## Proteins of the whole retina from a young female Brown Norway rat

Retinas were taken from untreated young adult (2–3-month-old) female Brown Norway rats. They served as a reference in a study of optic nerve crush, a model of retinal ganglion cell injury, in middle-aged ovariectomized rats given eye drops of DHED, a prodrug that is converted to 17β-estradiol within the retina. Proteins were identified by shotgun mass spectrometry and quantified by spectral counting.

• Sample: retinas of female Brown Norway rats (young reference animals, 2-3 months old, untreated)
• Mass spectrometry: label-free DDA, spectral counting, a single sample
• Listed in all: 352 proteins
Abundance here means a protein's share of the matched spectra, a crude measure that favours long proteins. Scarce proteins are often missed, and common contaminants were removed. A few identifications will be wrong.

1. Eno1, Alpha-enolase	3.9%
2. Gapdh, Glyceraldehyde-3-phosphate dehydrogenase	3.4%
3. Tubb5, Tubulin beta-5 chain	2.4%
4. Tuba1a, Tubulin alpha-1A chain	2.2%
5. Gnb1, Guanine nucleotide-binding protein G(I)/G(S)/G(T) subunit beta-1	1.9%
6. Pkm, Pyruvate kinase PKM	1.8%
7. Actg1, Actin, cytoplasmic 2	1.8%
8. Gnat1, G protein subunit alpha transducin 1	1.6%
9. Sag, S-arrestin	1.5%
10. Ckb, Creatine kinase B-type	1.5%
11. Pgk1, Phosphoglycerate kinase 1	1.4%
12. Aldoa, Fructose-bisphosphate aldolase A	1.4%
13. Hsp90aa1, Heat shock protein HSP 90-alpha	1.3%
14. Glul, Glutamine synthetase	1.1%
15. Atp1a3, Sodium/potassium-transporting ATPase subunit alpha-3	1.1%
16. Cltc, Clathrin heavy chain 1	1.1%
17. Hspa8, Heat shock cognate 71 kDa protein	1.1%
18. Crocc, Ciliary rootlet coiled-coil, rootletin	1.1%
19. Atp5f1b, ATP synthase F(1) complex catalytic subunit beta, mitochondrial	1%
20. Vim, Vimentin	0.98%
21. Hnrnpa2b1, Heterogeneous nuclear ribonucleoproteins A2/B1	0.9%
22. Q00715, Histone H2B type 1	0.86%
23. Aldoc, Fructose-bisphosphate aldolase C	0.83%
24. Ldha, L-lactate dehydrogenase A chain	0.81%
25. Pgam1, Phosphoglycerate mutase 1	0.79%
26. Tkt, Transketolase	0.77%
27. Nsf, Vesicle-fusing ATPase	0.71%
28. Dpysl2, Dihydropyrimidinase-related protein 2	0.71%
29. Rbp3, Retinol-binding protein 3	0.69%
30. Epb41l2, Erythrocyte membrane protein band 4.1-like 2	0.67%
31. Tpi1, Triosephosphate isomerase	0.65%
32. Eno2, Gamma-enolase	0.65%
33. rCG_46767, RCG46767, isoform CRA_b	0.63%
34. Ca2, Carbonic anhydrase 2	0.63%
35. Ywhaz, 14-3-3 protein zeta/delta	0.63%
36. Pdc, Phosducin	0.58%
37. Atp5f1a, ATP synthase F(1) complex subunit alpha, mitochondrial	0.56%
38. Stxbp1, Syntaxin-binding protein 1	0.54%
39. Gpi, Glucose-6-phosphate isomerase	0.54%
40. Pebp1, Phosphatidylethanolamine-binding protein 1	0.5%
41. Vdac1, Non-selective voltage-gated ion channel VDAC1	0.48%
42. Rho, Rhodopsin	0.48%
43. Ppia, Peptidyl-prolyl cis-trans isomerase A	0.44%
44. P02262, Histone H2A type 1	0.44%
45. Hnrnpk, Heterogeneous nuclear ribonucleoprotein K	0.44%
46. Tubb2a, Tubulin beta-2A chain	0.44%
47. Got2, Aspartate aminotransferase, mitochondrial	0.44%
48. Ywhae, 14-3-3 protein epsilon	0.44%
49. Hspa1b, Heat shock 70 kDa protein 1B	0.42%
50. Mdh1, Malate dehydrogenase, cytoplasmic	0.42%
51. Sncb, Beta-synuclein	0.4%
52. Atp6v1a, V-type proton ATPase catalytic subunit A	0.4%
53. Anp32a, Acidic leucine-rich nuclear phosphoprotein 32 family member A	0.4%
54. Pcbp1, Poly(rC) binding protein 1	0.4%
55. Rlbp1, Retinaldehyde-binding protein 1	0.4%
56. Anp32e, Acidic leucine-rich nuclear phosphoprotein 32 family member E	0.38%
57. Uchl1, Ubiquitin carboxyl-terminal hydrolase isozyme L1	0.38%
58. Hsp90ab1, Heat shock protein HSP 90-beta	0.38%
59. Pacsin1, Protein kinase C and casein kinase substrate in neurons protein 1	0.38%
60. Calr, Calreticulin	0.38%
61. Akr1b1, Aldo-keto reductase family 1 member B1	0.38%
62. Cryaa, Alpha-crystallin A chain	0.35%
63. Got1, Aspartate aminotransferase, cytoplasmic	0.35%
64. Mdh2, Malate dehydrogenase, mitochondrial	0.35%
65. Hnrnpu, Heterogeneous nuclear ribonucleoprotein U	0.33%
66. Gsta3, Glutathione S-transferase alpha-3	0.33%
67. Sod1, Superoxide dismutase [Cu-Zn]	0.33%
68. Ncam1, Neural cell adhesion molecule 1	0.33%
69. Atp6v1b2, V-type proton ATPase subunit B, brain isoform	0.33%
70. Ywhag, 14-3-3 protein gamma	0.31%
71. Uba1, Ubiquitin-like modifier-activating enzyme 1	0.31%
72. Hspd1, 60 kDa heat shock protein, mitochondrial	0.31%
73. P11517, Hemoglobin subunit beta-2	0.31%
74. Impdh1, Inosine-5'-monophosphate dehydrogenase 1	0.29%
75. Hmgb1, High mobility group protein B1	0.29%
76. Gngt1, Guanine nucleotide-binding protein subunit gamma	0.29%
77. Nono, Non-POU domain-containing octamer-binding protein	0.29%
78. Pdia3, Protein disulfide-isomerase A3	0.29%
79. Fam169a, Family with sequence similarity 169, member A	0.29%
80. Ywhab, 14-3-3 protein beta/alpha	0.27%
81. Aco2, Aconitate hydratase, mitochondrial	0.27%
82. Park7, Parkinson disease protein 7 homolog	0.27%
83. Ahcy, Adenosylhomocysteinase	0.27%
84. Vcp, Transitional endoplasmic reticulum ATPase	0.27%
85. Dpysl5, Dihydropyrimidinase-related protein 5	0.25%
86. Rs1, Retinoschisin	0.25%
87. Tubb4b, Tubulin beta-4B chain	0.25%
88. Matr3, Matrin-3	0.25%
89. Wdr1, WD repeat-containing protein 1	0.25%
90. Prph2, Peripherin-2	0.25%
91. Gnao1, Guanine nucleotide-binding protein G(o) subunit alpha	0.25%
92. Crym, Ketimine reductase mu-crystallin	0.25%
93. Gdi2, Rab GDP dissociation inhibitor beta	0.23%
94. Hnrnpm, Heterogeneous nuclear ribonucleoprotein M	0.23%
95. Crybb2, Beta-crystallin B2	0.23%
96. Ywhaq, 14-3-3 protein theta	0.23%
97. Snap25, Synaptosomal-associated protein 25	0.23%
98. Gdi1, Rab GDP dissociation inhibitor alpha	0.23%
99. Prdx2, Peroxiredoxin-2	0.23%
100. Khsrp, Far upstream element-binding protein 2	0.23%
101. Gstp1, Glutathione S-transferase P	0.23%
102. Hprt1, Hypoxanthine-guanine phosphoribosyltransferase	0.21%
103. Dpysl3, Dihydropyrimidinase-related protein 3	0.21%
104. Mif, Macrophage migration inhibitory factor	0.21%
105. Pfkl, ATP-dependent 6-phosphofructokinase, liver type	0.21%
106. Ppa1, inorganic diphosphatase	0.21%
107. Vamp2, Vesicle-associated membrane protein 2	0.21%
108. Idh3a, Isocitrate dehydrogenase [NAD] subunit alpha, mitochondrial	0.21%
109. Prdx1, Peroxiredoxin-1	0.21%
110. Cplx4, Complexin 4	0.21%
111. Basp1, Brain acid soluble protein 1	0.19%
112. Tuba1b, Tubulin alpha-1B chain	0.19%
113. Stmn1, Stathmin	0.19%
114. Pde6b, Phosphodiesterase	0.19%
115. Adh5, Alcohol dehydrogenase class-3	0.19%
116. Hbb, Hemoglobin subunit beta-1	0.19%
117. Syn1, Synapsin-1	0.19%
118. Npm1, Nucleophosmin	0.17%
119. Dctn2, Dynactin subunit 2	0.17%
120. Hnrnpa3, Heterogeneous nuclear ribonucleoprotein A3	0.17%
121. Glud1, Glutamate dehydrogenase 1, mitochondrial	0.17%
122. Sptan1, Spectrin alpha chain, non-erythrocytic 1	0.17%
123. Hspa4, Heat shock 70 kDa protein 4	0.17%
124. Sfpq, Splicing factor proline and glutamine rich	0.17%
125. Slc25a4, ADP/ATP translocase 1	0.17%
126. Snap91, Clathrin coat assembly protein AP180	0.17%
127. Eef2, Elongation factor 2	0.17%
128. Taldo1, Transaldolase	0.17%
129. Tf, Serotransferrin	0.17%
130. Ppp2r1a, Protein phosphatase 2 scaffold subunit A alpha	0.17%
131. Cct8, T-complex protein 1 subunit theta	0.17%
132. Hnrnpl, Heterogeneous nuclear ribonucleoprotein L	0.17%
133. Cbx3, Chromobox 3	0.15%
134. Impa1, Inositol monophosphatase 1	0.15%
135. Tubb3, Tubulin beta-3 chain	0.15%
136. Trim28, Transcription intermediary factor 1-beta	0.15%
137. Hspa5, Endoplasmic reticulum chaperone BiP	0.15%
138. Cct5, T-complex protein 1 subunit epsilon	0.15%
139. Prkar2a, cAMP-dependent protein kinase type II-alpha regulatory subunit	0.15%
140. Prpf19, Pre-mRNA-processing factor 19	0.15%
141. Hdgf, Hepatoma-derived growth factor	0.15%
142. Uqcrc1, Cytochrome b-c1 complex subunit 1, mitochondrial	0.15%
143. Eef1g, Elongation factor 1-gamma	0.15%
144. Stip1, Stress-induced-phosphoprotein 1	0.15%
145. Hspa9, Stress-70 protein, mitochondrial	0.15%
146. Cfl1, Cofilin-1	0.15%
147. Eef1a1, Elongation factor 1-alpha 1	0.15%
148. Ddah2, Putative hydrolase DDAH2	0.15%
149. Lmnb2, Lamin B2	0.15%
150. Sh3gl2, Endophilin-A1	0.15%
151. Ak1, Adenylate kinase isoenzyme 1	0.15%
152. Ddx39b, Spliceosome RNA helicase Ddx39b	0.15%
153. Ube2v1l1, Ubiquitin conjugating enzyme E2 V1	0.15%
154. Sub1, Activated RNA polymerase II transcriptional coactivator p15	0.15%
155. Vdac2, Non-selective voltage-gated ion channel VDAC2	0.15%
156. Gnb3, Guanine nucleotide-binding protein G(I)/G(S)/G(T) subunit beta-3	0.13%
157. Ahcyl1, S-adenosylhomocysteine hydrolase-like protein 1	0.13%
158. Pde6a, Phosphodiesterase	0.13%
159. Clta, Clathrin light chain A	0.13%
160. Map6, Microtubule-associated protein 6	0.13%
161. Immt, MICOS complex subunit Mic60	0.13%
162. Scrn1, Secernin-1	0.13%
163. Pcp4, Calmodulin regulator protein PCP4	0.13%
164. Reep6, Receptor expression-enhancing protein 6	0.13%
165. Bsg, Basigin	0.13%
166. Grk1, Rhodopsin kinase GRK1	0.13%
167. Slc25a5, ADP/ATP translocase 2	0.13%
168. Hmgb2, High mobility group protein B2	0.13%
169. Pfkp, ATP-dependent 6-phosphofructokinase, platelet type	0.13%
170. Unc119, Protein unc-119 homolog A	0.13%
171. Ndufs1, NADH-ubiquinone oxidoreductase 75 kDa subunit, mitochondrial	0.13%
172. Atp6v1g1, V-type proton ATPase subunit G	0.13%
173. Atp1b2, Sodium/potassium-transporting ATPase subunit beta-2	0.13%
174. Hspe1, 10 kDa heat shock protein, mitochondrial	0.13%
175. Napb, Beta-soluble NSF attachment protein	0.13%
176. Rab3a, Ras-related protein Rab-3A	0.13%
177. Eif4a2, Eukaryotic initiation factor 4A-II	0.13%
178. Dpysl4, Dihydropyrimidinase-related protein 4	0.13%
179. Cbx1, Chromobox 1	0.13%
180. Ckmt1, Creatine kinase U-type, mitochondrial	0.13%
181. Ran, GTP-binding nuclear protein Ran	0.13%
182. Cct6a, T-complex protein 1 subunit zeta	0.13%
183. Cct2, T-complex protein 1 subunit beta	0.13%
184. Ldhb, L-lactate dehydrogenase B chain	0.13%
185. Atp1a1, Sodium/potassium-transporting ATPase subunit alpha-1	0.13%
186. rCG_42519, Citrate synthase	0.13%
187. Hsp90b1, Endoplasmin	0.13%
188. Rack1, Small ribosomal subunit protein RACK1	0.13%
189. Hint1, Adenosine 5'-monophosphoramidase HINT1	0.1%
190. Ctbp2, C-terminal-binding protein 2	0.1%
191. Camk2d, Calcium/calmodulin-dependent protein kinase type II subunit delta	0.1%
192. Pfn1, Profilin-1	0.1%
193. Bin1, Myc box-dependent-interacting protein 1	0.1%
194. Dync1h1, Cytoplasmic dynein 1 heavy chain 1	0.1%
195. Gstm7, Glutathione S-transferase Mu 7	0.1%
196. Tuba4a, Tubulin alpha-4A chain	0.1%
197. Bcat1, Branched-chain-amino-acid aminotransferase, cytosolic	0.1%
198. Hnrnpa1, Heterogeneous nuclear ribonucleoprotein A1	0.1%
199. Ganab, Glucosidase II alpha subunit	0.1%
200. Rom1, Rod outer segment membrane protein 1	0.1%
201. Ptma, Prothymosin alpha	0.1%
202. Uqcrb, Cytochrome b-c1 complex subunit 7	0.1%
203. Set, Protein SET	0.1%
204. Ptms, Parathymosin	0.1%
205. Sf3b3, Splicing factor 3B subunit 3	0.1%
206. Guk1, Guanylate kinase	0.1%
207. Hk2, Hexokinase-2	0.1%
208. Ncl, Nucleolin	0.1%
209. A2m, Alpha-2-macroglobulin	0.1%
210. Dstn, Destrin	0.1%
211. Map1b, Microtubule-associated protein 1B	0.1%
212. Sae1, SUMO-activating enzyme subunit 1	0.1%
213. Cox5a, Cytochrome c oxidase subunit 5A, mitochondrial	0.1%
214. Cct4, T-complex protein 1 subunit delta	0.1%
215. Tceal6, Transcription elongation factor A like 3	0.1%
216. Sptbn1, Spectrin beta chain	0.1%
217. Esd, S-formylglutathione hydrolase	0.1%
218. P0C169, Histone H2A type 1-C	0.1%
219. Hnrnpc, Heterogeneous nuclear ribonucleoprotein C	0.1%
220. Akr1a1, Aldo-keto reductase family 1 member A1	0.1%
221. Actn4, Alpha-actinin-4	0.1%
222. Tubb4a, Tubulin beta chain	0.1%
223. Snca, Alpha-synuclein	0.1%
224. Cryab, Alpha-crystallin B chain	0.1%
225. Echs1, Enoyl-CoA hydratase, mitochondrial	0.1%
226. Hnrnph1, Heterogeneous nuclear ribonucleoprotein H	0.1%
227. Nptn, Neuroplastin	0.1%
228. Nucks1, Nuclear ubiquitous casein and cyclin-dependent kinase substrate 1	0.1%
229. Mgarp, Mitochondria-localized glutamic acid-rich protein	0.1%
230. Ca14, carbonic anhydrase	0.1%
231. Gnb2, Guanine nucleotide-binding protein G(I)/G(S)/G(T) subunit beta-2	0.1%
232. Ndrg2, Protein NDRG2	0.1%
233. Pcbp3, Poly(rC) binding protein 3	0.1%
234. Purb, Transcriptional regulator protein Pur-beta	0.1%
235. Srsf3, Serine/arginine-rich splicing factor 3	0.1%
236. Gnb5, Guanine nucleotide-binding protein subunit beta-5	0.083%
237. Rps21, Small ribosomal subunit protein eS21	0.083%
238. Synj1, Synaptojanin-1	0.083%
239. Mapre3, Microtubule-associated protein RP/EB family member 3	0.083%
240. Impg1, Interphotoreceptor matrix proteoglycan 1	0.083%
241. Atp5if1, ATPase inhibitor, mitochondrial	0.083%
242. Gstm1, Glutathione S-transferase Mu 1	0.083%
243. Nutf2, Nuclear transport factor 2	0.083%
244. Snu13, NHP2-like protein 1	0.083%
245. Rps28, Small ribosomal subunit protein eS28	0.083%
246. Hnrnpdl, Heterogeneous nuclear ribonucleoprotein D-like	0.083%
247. Rpl13, Large ribosomal subunit protein eL13	0.083%
248. Slmap, Sarcolemmal membrane-associated protein	0.083%
249. Pgd, 6-phosphogluconate dehydrogenase, decarboxylating	0.083%
250. Bpnt1, 3'(2'),5'-bisphosphate nucleotidase 1	0.083%
251. Tpm1, Tropomyosin alpha-1 chain	0.083%
252. A0ABK0LH17, Pyruvate kinase	0.083%
253. Cst3, Cystatin-C	0.083%
254. Srsf2, Serine/arginine-rich splicing factor 2	0.083%
255. Tma7, RCG25234	0.083%
256. Slc2a1, Solute carrier family 2, facilitated glucose transporter member 1	0.083%
257. Slc25a3, Solute carrier family 25 member 3	0.083%
258. Akr7a2, Aflatoxin B1 aldehyde reductase member 2	0.083%
259. pRM10, Heterogeneous nuclear ribonucleoprotein A/B	0.083%
260. Myef2, Myelin expression factor 2	0.083%
261. Amph, Amphiphysin	0.083%
262. Tmsb4x, Thymosin beta-4	0.083%
263. Capzb, F-actin-capping protein subunit beta	0.083%
264. Sv2a, Synaptic vesicle glycoprotein 2A	0.083%
265. Pcp2, Purkinje cell protein 2	0.083%
266. Tardbp, TAR DNA-binding protein 43	0.083%
267. Cplx3, Complexin 3	0.083%
268. Ctsb, Cathepsin B	0.083%
269. Ctsd, Cathepsin D	0.083%
270. Ezr, Ezrin	0.083%
271. Psat1, Phosphoserine aminotransferase	0.083%
272. Atp6v1e1, V-type proton ATPase subunit E 1	0.083%
273. Slc12a5, Solute carrier family 12 member 5	0.083%
274. Tcp1, T-complex protein 1 subunit alpha	0.083%
275. Prdx5, Peroxiredoxin-5, mitochondrial	0.083%
276. Mtpn, Myotrophin	0.083%
277. Arhgdia, Rho GDP-dissociation inhibitor 1	0.083%
278. Cbr1, Carbonyl reductase [NADPH] 1	0.083%
279. Psap, Prosaposin	0.083%
280. Dnm1, Dynamin-1	0.083%
281. Ap2a2, AP-2 complex subunit alpha-2	0.083%
282. Rtcb, RNA-splicing ligase RtcB homolog	0.083%
283. Rnpep, Aminopeptidase B	0.083%
284. Psma6, Proteasome subunit alpha type-6	0.083%
285. Srsf1, Serine/arginine-rich splicing factor 1	0.083%
286. Calm1, Calmodulin-1	0.083%
287. Cirbp, Cold-inducible RNA-binding protein	0.083%
288. Rac1, Ras-related C3 botulinum toxin substrate 1	0.083%
289. Hk1, Hexokinase-1	0.083%
290. Syt1, Synaptotagmin-1	0.063%
291. Tpm4, Tropomyosin alpha-4 chain	0.063%
292. Ddb1, DNA damage-binding protein 1	0.063%
293. Ube2n, Ubiquitin-conjugating enzyme E2 N	0.063%
294. Eloc, Elongin-C	0.063%
295. Cndp2, Cytosolic non-specific dipeptidase	0.063%
296. Cct7, T-complex protein 1 subunit eta	0.063%
297. Aipl1, Aryl-hydrocarbon-interacting protein-like 1	0.063%
298. Lsamp, Limbic system-associated membrane protein	0.063%
299. Atp6v1h, V-type proton ATPase subunit H	0.063%
300. Napg, Gamma-soluble NSF attachment protein	0.063%
301. Cnrip1, CB1 cannabinoid receptor-interacting protein 1	0.063%
302. Fscn1, Fascin	0.063%
303. Atp5pd, ATP synthase peripheral stalk subunit d, mitochondrial	0.063%
304. Atp6v0d1, ATPase H+ transporting V0 subunit D1	0.063%
305. Prkcsh, Glucosidase 2 subunit beta	0.063%
306. Uba2, SUMO-activating enzyme subunit 2	0.063%
307. Phf24, PHD finger protein 24	0.063%
308. Abca8a, ATP-binding cassette, subfamily A (ABC1), member 8a	0.063%
309. Ranbp3, Ran-binding protein 3	0.063%
310. Glo1, Lactoylglutathione lyase	0.063%
311. Crabp1, Cellular retinoic acid-binding protein 1	0.063%
312. Tra2b, Transformer-2 protein homolog beta	0.063%
313. Uso1, General vesicular transport factor p115	0.063%
314. Slc6a11, Sodium- and chloride-dependent GABA transporter 3	0.063%
315. Phb1, Prohibitin 1	0.063%
316. Crmp1, Dihydropyrimidinase-related protein 1	0.063%
317. P56571, ES1 protein homolog, mitochondrial	0.063%
318. Tagln3, Transgelin-3	0.063%
319. Hmgn2, Non-histone chromosomal protein HMG-17	0.063%
320. Atp2b1, Plasma membrane calcium-transporting ATPase 1	0.063%
321. Rplp0, Large ribosomal subunit protein uL10	0.063%
322. Capza2, F-actin-capping protein subunit alpha-2	0.063%
323. Cadm1, Cell adhesion molecule 1	0.063%
324. Eif5a, Eukaryotic translation initiation factor 5A-1	0.063%
325. Ctnnb1, Catenin beta-1	0.063%
326. Marcks, Myristoylated alanine-rich C-kinase substrate	0.063%
327. Ndrg1, Protein NDRG1	0.063%
328. Eif4b, Eukaryotic translation initiation factor 4B	0.063%
329. Psmb6, Proteasome subunit beta type-6	0.063%
330. Aldh5a1, Succinate-semialdehyde dehydrogenase, mitochondrial	0.063%
331. Rnh1, Ribonuclease inhibitor	0.063%
332. St13, Hsc70-interacting protein	0.063%
333. Atp5f1c, ATP synthase F(1) complex subunit gamma, mitochondrial	0.063%
334. Hdgfl2, Hepatoma-derived growth factor-related protein 2	0.063%
335. Ddx1, ATP-dependent RNA helicase DDX1	0.063%
336. Ndufa2, NADH dehydrogenase [ubiquinone] 1 alpha subcomplex subunit 2	0.063%
337. Cap1, Adenylyl cyclase-associated protein 1	0.063%
338. Pdha1, Pyruvate dehydrogenase E1 component subunit alpha, somatic form, mitochondrial	0.063%
339. Dnaja2, DnaJ homolog subfamily A member 2	0.063%
340. 6430548M08Rikl, SBF1/SBF2 domain-containing protein	0.063%
341. Tpd52, Tumor protein D52	0.063%
342. Me2, Malic enzyme	0.063%
343. Rpsa, Small ribosomal subunit protein uS2	0.063%
344. Idh1, Isocitrate dehydrogenase [NADP] cytoplasmic	0.063%
345. Aars1, Alanine--tRNA ligase, cytoplasmic	0.063%
346. Grn, Progranulin	0.063%
347. Pgm1, Phosphoglucomutase-1	0.063%
348. Cryba1, Beta-crystallin A3	0.063%
349. Dld, Dihydrolipoyl dehydrogenase, mitochondrial	0.063%
350. Ppp1cc, Serine/threonine-protein phosphatase PP1-gamma catalytic subunit	0.063%
351. Prps1, Ribose-phosphate pyrophosphokinase 1	0.063%
352. Nherf1, Na(+)/H(+) exchange regulatory cofactor NHE-RF1	0.063%

Values are each protein's share of the total spectral counts, not absolute amounts. Glycolytic enzymes and tubulins rank highest, consistent with the heavy glycolytic metabolism of the retina. Rod phototransduction proteins (transducin alpha Gnat1, S-arrestin, rhodopsin, phosducin, Gnb1), the interphotoreceptor retinoid-binding protein Rbp3, rootletin from photoreceptor ciliary rootlets and the Müller glia enzyme glutamine synthetase mark the material as retina. Albumin and hemoglobin come from blood retained in the vascularized tissue.